pfkA ATP-dependent 6-phosphofructokinase, Akkermansia muciniphila

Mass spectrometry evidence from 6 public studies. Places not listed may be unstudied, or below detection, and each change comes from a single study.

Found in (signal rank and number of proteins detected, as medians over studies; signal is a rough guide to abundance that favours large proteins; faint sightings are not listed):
• cultured cells	no. 240 of 1400 (4 studies, 110 to 320)
• feces (Mus musculus with Bacteroides caecimuris with Akkermansia muciniphila)	no. 1800 of 3900 (1 study)

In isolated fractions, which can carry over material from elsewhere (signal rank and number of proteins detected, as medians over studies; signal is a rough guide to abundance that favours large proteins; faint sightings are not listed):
• cultured cells, EV-free supernatant	no. 140 of 1000 (1 study)

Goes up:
• added Akkermansia muciniphila vs Bacteroides caecimuris alone, in control mice — feces of gnotobiotic mice colonized with Bacteroides caecimuris — quantified only in wild type, +Akkermansia (n=6)
• added Akkermansia muciniphila vs Bacteroides caecimuris alone, in Hsp60-deleted mice — feces of gnotobiotic mice colonized with Bacteroides caecimuris — quantified only in Hsp60 deletion, +Akkermansia (n=6)

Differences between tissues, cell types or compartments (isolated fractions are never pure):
• extracellular vesicles vs EV-free supernatant — secreted fractions of Akkermansia muciniphila culture medium — 14x lower (n=3)